Drosophila melanogaster Dmel\CG8132 omega-amidase

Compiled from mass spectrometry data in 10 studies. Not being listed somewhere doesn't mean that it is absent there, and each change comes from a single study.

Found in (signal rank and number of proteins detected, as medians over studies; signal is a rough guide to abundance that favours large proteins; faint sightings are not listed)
  head | no. 1800 of 5300 (3 studies, 1200 to 2400)
  S2R+ cells | no. 2000 of 4200 (1 study)
  testis | no. 2500 of 5700 (1 study)
  flight muscle | no. 1500 of 2200 (1 study)
  prepupa | no. 3400 of 6900 (1 study)

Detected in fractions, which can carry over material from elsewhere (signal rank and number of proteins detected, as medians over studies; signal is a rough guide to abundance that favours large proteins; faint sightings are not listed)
  Kc167 cells, nucleus | no. 860 of 3600 (1 study)

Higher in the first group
  P. entomophila infection (6 h) vs uninfected [dissected guts of adult male Drosophila melanogaster]: 1.5-fold (n=5)
  P. entomophila infection (16 h) vs uninfected [dissected guts of adult male Drosophila melanogaster]: 1.7-fold (n=5)
  P. entomophila infection (16 h) vs uninfected [dissected guts of adult female Drosophila melanogaster]: 1.9-fold (n=5)

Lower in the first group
  salm knockdown vs wild type [indirect flight muscles of adult Drosophila melanogaster]: 1.5-fold (n=2)

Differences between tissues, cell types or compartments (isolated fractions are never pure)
  jump muscle vs flight muscle [Drosophila melanogaster]: 1.8-fold lower (n=2)